**7alpha-Hydroxy-4-cholesten-3-one**

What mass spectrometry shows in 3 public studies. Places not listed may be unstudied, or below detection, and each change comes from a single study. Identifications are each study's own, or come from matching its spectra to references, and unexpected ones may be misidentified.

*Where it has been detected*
- feces (Homo sapiens): 1 study
- cerebral cortex (Mus musculus): 1 study
- CD4+ T cells (Mus musculus): 1 study

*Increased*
- feces of infants and young children; age 6 months vs birth: 1.5× (n=40)
- feces of infants and young children; age 24 months vs birth: 2.7× (n=40)

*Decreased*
- in vitro differentiated CD4+ T cells from wild-type C57BL/6 mice; Th17 conditions vs no added cytokines, wild type: 1.9× (n=3)